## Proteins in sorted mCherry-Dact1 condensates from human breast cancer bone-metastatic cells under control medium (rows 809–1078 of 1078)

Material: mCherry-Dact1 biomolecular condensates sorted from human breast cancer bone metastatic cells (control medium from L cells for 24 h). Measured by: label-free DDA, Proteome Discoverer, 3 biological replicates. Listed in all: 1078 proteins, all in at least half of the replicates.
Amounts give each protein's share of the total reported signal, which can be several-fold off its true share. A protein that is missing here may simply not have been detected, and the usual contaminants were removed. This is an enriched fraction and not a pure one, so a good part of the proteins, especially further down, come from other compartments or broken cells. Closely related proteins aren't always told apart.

NMT1 (Glycylpeptide N-tetradecanoyltransferase 1): 38 ppm; ATL3 (Atlastin-3): 38 ppm; EMD (Emerin): 38 ppm; IARS1 (Isoleucine--tRNA ligase, cytoplasmic): 38 ppm; SMC4 (Structural maintenance of chromosomes protein 4): 38 ppm; RPS21 (Small ribosomal subunit protein eS21): 37 ppm; MYL6 (Myosin light polypeptide 6): 37 ppm; ATP5F1C (ATP synthase F(1) complex subunit gamma, mitochondrial): 37 ppm; ACSL4 (Long-chain-fatty-acid--CoA ligase 4): 37 ppm; ARPC5 (Actin-related protein 2/3 complex subunit 5): 36 ppm; CMPK1 (UMP-CMP kinase): 36 ppm; TIMM44 (Mitochondrial import inner membrane translocase subunit TIM44): 36 ppm; BOP1 (Ribosome biogenesis protein BOP1): 36 ppm; TFAM (Transcription factor A, mitochondrial): 36 ppm; RGS10 (Regulator of G-protein signaling 10): 36 ppm; NKRF (NF-kappa-B-repressing factor): 35 ppm; MT-CO2 (Cytochrome c oxidase subunit 2): 35 ppm; SLC16A3 (Monocarboxylate transporter 4): 35 ppm; GLOD4 (Glyoxalase domain-containing protein 4): 34 ppm; SCRN1 (Secernin-1): 34 ppm; EWSR1 (RNA-binding protein EWS): 34 ppm.
BASP1 (Brain acid soluble protein 1): 34 ppm; RAB8A (Ras-related protein Rab-8A): 34 ppm; ARPC1A (Actin-related protein 2/3 complex subunit 1A): 34 ppm; ANXA11 (Annexin A11): 34 ppm; AKR1A1 (Aldo-keto reductase family 1 member A1): 34 ppm; RHEB (GTP-binding protein Rheb): 34 ppm; CKAP5 (Cytoskeleton-associated protein 5): 34 ppm; SRM (Spermidine synthase): 34 ppm; FARSB (Phenylalanine--tRNA ligase beta subunit): 33 ppm; KIF2C (Kinesin-like protein KIF2C): 33 ppm; UBE2D3 (Ubiquitin-conjugating enzyme E2 D3): 33 ppm; ASNS (Asparagine synthetase [glutamine-hydrolyzing]): 33 ppm; VASP (Vasodilator-stimulated phosphoprotein): 33 ppm; NANS (N-acetylneuraminate-9-phosphate synthase): 33 ppm; PUM3 (Pumilio homolog 3): 33 ppm; B2M (Beta-2-microglobulin): 33 ppm; FKBP3 (Peptidyl-prolyl cis-trans isomerase FKBP3): 32 ppm; VDAC3 (Non-selective voltage-gated ion channel VDAC3): 32 ppm; CHMP1A (Charged multivesicular body protein 1a): 32 ppm; PRDX4 (Peroxiredoxin-4): 32 ppm; WDR43 (WD repeat-containing protein 43): 32 ppm.
ARHGAP1 (Rho GTPase-activating protein 1): 32 ppm; APOD (Apolipoprotein D): 32 ppm; SRSF10 (Serine/arginine-rich splicing factor 10): 32 ppm; ADH5 (Alcohol dehydrogenase class-3): 31 ppm; RPA2 (Replication protein A 32 kDa subunit): 31 ppm; MYDGF (Myeloid-derived growth factor): 31 ppm; RAB2A (Ras-related protein Rab-2A): 31 ppm; TRAP1 (Heat shock protein 75 kDa, mitochondrial): 31 ppm; PTGES3 (Prostaglandin E synthase 3): 31 ppm; SH3GL1 (Endophilin-A2): 31 ppm; SLC25A24 (Mitochondrial adenyl nucleotide antiporter SLC25A24): 31 ppm; C1QBP (Complement component 1 Q subcomponent-binding protein, mitochondrial): 31 ppm; SRRT (Serrate RNA effector molecule homolog): 31 ppm; SRP72 (Signal recognition particle subunit SRP72): 31 ppm; DDAH1 (N(G),N(G)-dimethylarginine dimethylaminohydrolase 1): 31 ppm; MBOAT7 (Membrane-bound acylglycerophosphatidylinositol O-acyltransferase MBOAT7): 31 ppm; ECH1 (Delta(3,5)-Delta(2,4)-dienoyl-CoA isomerase, mitochondrial): 31 ppm; RAB6A (Ras-related protein Rab-6A): 30 ppm; ATP6V1B2 (V-type proton ATPase subunit B, brain isoform): 30 ppm; ADSS2 (Adenylosuccinate synthetase isozyme 2): 30 ppm; ATP6V1A (V-type proton ATPase catalytic subunit A): 30 ppm.
NAA15 (N-alpha-acetyltransferase 15, NatA auxiliary subunit): 30 ppm; RIF1 (Telomere-associated protein RIF1): 30 ppm; OXSR1 (Serine/threonine-protein kinase OSR1): 30 ppm; NOC3L (Nucleolar complex protein 3 homolog): 30 ppm; PTPN1 (Tyrosine-protein phosphatase non-receptor type 1): 30 ppm; RBM39 (RNA-binding protein 39): 29 ppm; APRT (Adenine phosphoribosyltransferase): 29 ppm; MAPK3 (Mitogen-activated protein kinase 3): 29 ppm; RDH11 (Retinol dehydrogenase 11): 29 ppm; ITGA6 (Integrin alpha-6): 29 ppm; RAE1 (mRNA export factor RAE1): 29 ppm; BYSL (Bystin): 28 ppm; RBM28 (RNA-binding protein 28): 28 ppm; IDH1 (Isocitrate dehydrogenase [NADP] cytoplasmic): 28 ppm; CBX1 (Chromobox protein homolog 1): 28 ppm; PRKAR2A (cAMP-dependent protein kinase type II-alpha regulatory subunit): 28 ppm; NSF (Vesicle-fusing ATPase): 28 ppm; BTF3 (Transcription factor BTF3): 28 ppm; SLC25A11 (Mitochondrial 2-oxoglutarate/malate carrier protein): 28 ppm; SNRPE (Small nuclear ribonucleoprotein E): 28 ppm; XPO5 (Exportin-5): 28 ppm.
MARCKS (Myristoylated alanine-rich C-kinase substrate): 27 ppm; MAT2B (Methionine adenosyltransferase 2 subunit beta): 27 ppm; CIRBP (Cold-inducible RNA-binding protein): 27 ppm; NOC2L (Nucleolar complex protein 2 homolog): 27 ppm; EXOSC10 (Exosome complex component 10): 26 ppm; SERPINB1 (Leukocyte elastase inhibitor): 26 ppm; EHD4 (EH domain-containing protein 4): 26 ppm; PPIF (Peptidyl-prolyl cis-trans isomerase F, mitochondrial): 26 ppm; PGRMC2 (Membrane-associated progesterone receptor component 2): 26 ppm; SF3A2 (Splicing factor 3A subunit 2): 26 ppm; YY1 (Transcriptional repressor protein YY1): 26 ppm; TBCB (Tubulin-folding cofactor B): 26 ppm; AP1M1 (AP-1 complex subunit mu-1): 26 ppm; ARF6 (ADP-ribosylation factor 6): 25 ppm; RRAS2 (Ras-related protein R-Ras2): 25 ppm; CCDC86 (Coiled-coil domain-containing protein 86): 25 ppm; GPS1 (COP9 signalosome complex subunit 1): 25 ppm; CARS1 (Cysteine--tRNA ligase, cytoplasmic): 25 ppm; ITGA2 (Integrin alpha-2): 25 ppm; MOB1B (MOB kinase activator 1B): 25 ppm; DNAJB6 (DnaJ homolog subfamily B member 6): 25 ppm.
USP5 (Ubiquitin carboxyl-terminal hydrolase 5): 25 ppm; HSD17B4 (Peroxisomal multifunctional enzyme type 2): 25 ppm; API5 (Apoptosis inhibitor 5): 25 ppm; C11orf98 (Uncharacterized protein C11orf98): 24 ppm; SORD (Sorbitol dehydrogenase): 24 ppm; NAA10 (N-alpha-acetyltransferase 10): 24 ppm; PRPS1 (Ribose-phosphate pyrophosphokinase 1): 24 ppm; ATP5PO (ATP synthase peripheral stalk subunit OSCP, mitochondrial): 24 ppm; UBE2K (Ubiquitin-conjugating enzyme E2 K): 24 ppm; EFHD2 (EF-hand domain-containing protein D2): 24 ppm; AIMP2 (Aminoacyl tRNA synthase complex-interacting multifunctional protein 2): 24 ppm; CEBPZ (CCAAT/enhancer-binding protein zeta): 24 ppm; UPF1 (Regulator of nonsense transcripts 1): 24 ppm; ABCF2 (ATP-binding cassette sub-family F member 2): 24 ppm; RNPS1 (RNA-binding protein with serine-rich domain 1): 24 ppm; SF3B6 (Splicing factor 3B subunit 6): 24 ppm; PSMA5 (Proteasome subunit alpha type-5): 23 ppm; NLE1 (Notchless protein homolog 1): 23 ppm; PRPF40A (Pre-mRNA-processing factor 40 homolog A): 23 ppm; PACSIN2 (Protein kinase C and casein kinase substrate in neurons protein 2): 23 ppm; STT3A (Dolichyl-diphosphooligosaccharide--protein glycosyltransferase subunit STT3A): 23 ppm.
DYNLL1 (Dynein light chain 1, cytoplasmic): 23 ppm; NOL6 (Nucleolar protein 6): 23 ppm; AKR7A2 (Aflatoxin B1 aldehyde reductase member 2): 23 ppm; UTP15 (U3 small nucleolar RNA-associated protein 15 homolog): 23 ppm; ATP1B1 (Sodium/potassium-transporting ATPase subunit beta-1): 22 ppm; DDX24 (ATP-dependent RNA helicase DDX24): 22 ppm; UBLCP1 (Ubiquitin-like domain-containing CTD phosphatase 1): 22 ppm; PDHB (Pyruvate dehydrogenase E1 component subunit beta, mitochondrial): 22 ppm; DPP3 (Dipeptidyl peptidase 3): 22 ppm; RBPJ (Recombining binding protein suppressor of hairless): 22 ppm; CPSF7 (Cleavage and polyadenylation specificity factor subunit 7): 22 ppm; GATAD2A (Transcriptional repressor p66-alpha): 22 ppm; DDX50 (ATP-dependent RNA helicase DDX50): 22 ppm; MCM6 (DNA replication licensing factor MCM6): 22 ppm; CENPB (Major centromere autoantigen B): 22 ppm; RAB21 (Ras-related protein Rab-21): 22 ppm; NAPG (Gamma-soluble NSF attachment protein): 22 ppm; PCYOX1 (Prenylcysteine oxidase 1): 22 ppm; CCAR2 (Cell cycle and apoptosis regulator protein 2): 21 ppm; IGF2BP2 (Insulin-like growth factor 2 mRNA-binding protein 2): 21 ppm; RRM2 (Ribonucleoside-diphosphate reductase subunit M2): 21 ppm.
TRA2A (Transformer-2 protein homolog alpha): 21 ppm; GFPT1 (Glutamine--fructose-6-phosphate aminotransferase [isomerizing] 1): 21 ppm; RTRAF (RNA transcription, translation and transport factor protein): 21 ppm; ANXA4 (Annexin A4): 21 ppm; ESYT1 (Extended synaptotagmin-1): 21 ppm; ARL1 (ADP-ribosylation factor-like protein 1): 21 ppm; TOMM40 (Mitochondrial import receptor subunit TOM40 homolog): 21 ppm; AK2 (Adenylate kinase 2, mitochondrial): 21 ppm; TXNDC17 (Thioredoxin domain-containing protein 17): 21 ppm; LAMP2 (Lysosome-associated membrane glycoprotein 2): 21 ppm; DDX46 (Probable ATP-dependent RNA helicase DDX46): 21 ppm; CKB (Creatine kinase B-type): 20 ppm; RBM25 (RNA-binding protein 25): 20 ppm; SUGT1 (Protein SGT1 homolog): 20 ppm; CD151 (CD151 antigen): 20 ppm; MAP1LC3B (Microtubule-associated protein 1 light chain 3 beta): 20 ppm; PODXL (Podocalyxin): 20 ppm; WDR75 (WD repeat-containing protein 75): 20 ppm; MSH2 (DNA mismatch repair protein Msh2): 20 ppm; UGDH (UDP-glucose 6-dehydrogenase): 20 ppm; SUPT6H (Transcription elongation factor SPT6): 20 ppm.
GMPS (GMP synthase [glutamine-hydrolyzing]): 19 ppm; CD47 (Leukocyte surface antigen CD47): 19 ppm; GRHPR (Glyoxylate reductase/hydroxypyruvate reductase): 19 ppm; LLPH (Protein LLP homolog): 19 ppm; BMS1 (Ribosome biogenesis protein BMS1 homolog): 19 ppm; GET3 (ATPase GET3): 19 ppm; CDC42 (Cell division control protein 42 homolog): 19 ppm; CSRP1 (Cysteine and glycine-rich protein 1): 19 ppm; HSD17B11 (Estradiol 17-beta-dehydrogenase 11): 18 ppm; TIAL1 (Nucleolysin TIAR): 18 ppm; SYNGR2 (Synaptogyrin-2): 18 ppm; DRG1 (Developmentally-regulated GTP-binding protein 1): 18 ppm; ATAD3B (ATPase family AAA domain-containing protein 3B): 18 ppm; PAWR (PRKC apoptosis WT1 regulator protein): 18 ppm; ATAD2 (ATPase family AAA domain-containing protein 2): 18 ppm; SMC2 (Structural maintenance of chromosomes protein 2): 18 ppm; PYGL (Glycogen phosphorylase, liver form): 18 ppm; FARSA (Phenylalanine--tRNA ligase alpha subunit): 18 ppm; ACO1 (Cytoplasmic aconitate hydratase): 18 ppm; ETFB (Electron transfer flavoprotein subunit beta): 18 ppm; LUC7L2 (Putative RNA-binding protein Luc7-like 2): 18 ppm.
IMUP (Immortalization up-regulated protein): 18 ppm; SEC13 (Protein SEC13 homolog): 17 ppm; PC (Pyruvate carboxylase, mitochondrial): 17 ppm; EIF3J (Eukaryotic translation initiation factor 3 subunit J): 17 ppm; GNAI2 (Guanine nucleotide-binding protein G(i) subunit alpha-2): 17 ppm; GRB2 (Growth factor receptor-bound protein 2): 17 ppm; DHX30 (ATP-dependent RNA helicase DHX30): 17 ppm; RBMS2 (RNA-binding motif, single-stranded-interacting protein 2): 17 ppm; DTYMK (Thymidylate kinase): 16 ppm; OGDHL (2-oxoglutarate dehydrogenase-like, mitochondrial): 16 ppm; SERPINA12 (Serpin A12): 16 ppm; BAX (Apoptosis regulator BAX): 16 ppm; NOP14 (Nucleolar protein 14): 16 ppm; STT3B (Dolichyl-diphosphooligosaccharide--protein glycosyltransferase subunit STT3B): 16 ppm; SNRNP40 (U5 small nuclear ribonucleoprotein 40 kDa protein): 16 ppm; PRKAR1A (cAMP-dependent protein kinase type I-alpha regulatory subunit): 16 ppm; ACSL3 (Fatty acid CoA ligase Acsl3): 16 ppm; ATP6V1C1 (V-type proton ATPase subunit C 1): 16 ppm; AIP (AH receptor-interacting protein): 16 ppm; ACADM (Medium-chain specific acyl-CoA dehydrogenase, mitochondrial): 16 ppm; FLOT1 (Flotillin-1): 15 ppm.
SUCLG2 (Succinate--CoA ligase [GDP-forming] subunit beta, mitochondrial): 15 ppm; FKBP8 (Peptidyl-prolyl cis-trans isomerase FKBP8): 15 ppm; CUL4B (Cullin-4B): 14 ppm; TM9SF3 (Transmembrane 9 superfamily member 3): 14 ppm; HLA-B (HLA class I histocompatibility antigen, B alpha chain): 14 ppm; NUP85 (Nuclear pore complex protein Nup85): 14 ppm; NAPA (Alpha-soluble NSF attachment protein): 14 ppm; RFC2 (Replication factor C subunit 2): 14 ppm; MPHOSPH10 (U3 small nucleolar ribonucleoprotein protein MPP10): 14 ppm; RAB35 (Ras-related protein Rab-35): 13 ppm; SCP2 (Sterol carrier protein 2): 13 ppm; CLPTM1 (Putative lipid scramblase CLPTM1): 13 ppm; GLRX3 (Glutaredoxin-3): 13 ppm; MEAK7 (MTOR-associated protein MEAK7): 13 ppm; NAGK (N-acetyl-D-glucosamine kinase): 13 ppm; ANLN (Anillin): 13 ppm; MMS19 (MMS19 nucleotide excision repair protein homolog): 12 ppm; AKR1C1 (Aldo-keto reductase family 1 member C1): 12 ppm; EXOSC4 (Exosome complex component RRP41): 12 ppm; P3H1 (Prolyl 3-hydroxylase 1): 12 ppm; MSH6 (DNA mismatch repair protein Msh6): 12 ppm.
SFXN3 (Sideroflexin-3): 12 ppm; PURB (Transcriptional regulator protein Pur-beta): 12 ppm; RFC5 (Replication factor C subunit 5): 12 ppm; IFI16 (Gamma-interferon-inducible protein 16): 12 ppm; COPS5 (COP9 signalosome complex subunit 5): 12 ppm; UBXN1 (UBX domain-containing protein 1): 11 ppm; HPCAL1 (Hippocalcin-like protein 1): 11 ppm; USO1 (General vesicular transport factor p115): 11 ppm; SWAP70 (Switch-associated protein 70): 11 ppm; TYMS (Thymidylate synthase): 11 ppm; IDH3A (Isocitrate dehydrogenase [NAD] subunit alpha, mitochondrial): 11 ppm; NHLRC2 (NHL repeat-containing protein 2): 11 ppm; SRP54 (Signal recognition particle subunit SRP54): 11 ppm; KEAP1 (Kelch-like ECH-associated protein 1): 10 ppm; PRPF31 (U4/U6 small nuclear ribonucleoprotein Prp31): 10 ppm; AQR (RNA helicase aquarius): 10 ppm; ASAH1 (Acid ceramidase): 9.9 ppm; HGS (Hepatocyte growth factor-regulated tyrosine kinase substrate): 9.7 ppm; CAP2 (Adenylyl cyclase-associated protein 2): 9.2 ppm; ACO2 (Aconitate hydratase, mitochondrial): 8.9 ppm; NUP43 (Nucleoporin Nup43): 8.5 ppm.
MACF1 (Microtubule-actin cross-linking factor 1, isoforms 1/2/3/4/5): 8.5 ppm; SEC31A (Protein transport protein Sec31A): 8.4 ppm; IGF2R (Cation-independent mannose-6-phosphate receptor): 8.1 ppm; RRM1 (Ribonucleoside-diphosphate reductase large subunit): 8 ppm; LBR (Delta(14)-sterol reductase LBR): 7.8 ppm; GNAS (Guanine nucleotide-binding protein G(s) subunit alpha isoforms XLas): 7.7 ppm; BLVRA (Biliverdin reductase A): 7.5 ppm; NOMO2 (BOS complex subunit NOMO2): 7.3 ppm; DAZAP1 (DAZ-associated protein 1): 7.2 ppm; FUBP1 (Far upstream element-binding protein 1): 6.9 ppm; UNC45A (Protein unc-45 homolog A): 6.7 ppm; EIF2B4 (Translation initiation factor eIF2B subunit delta): 6.6 ppm; COLGALT1 (Procollagen galactosyltransferase 1): 6.2 ppm; PTCD3 (Small ribosomal subunit protein mS39): 5.7 ppm; TBCD (Tubulin-specific chaperone D): 5.5 ppm; H1-10 (Histone H1.10): 5.5 ppm; AIFM1 (Apoptosis-inducing factor 1, mitochondrial): 4.9 ppm; USP7 (Ubiquitin carboxyl-terminal hydrolase 7): 3.6 ppm.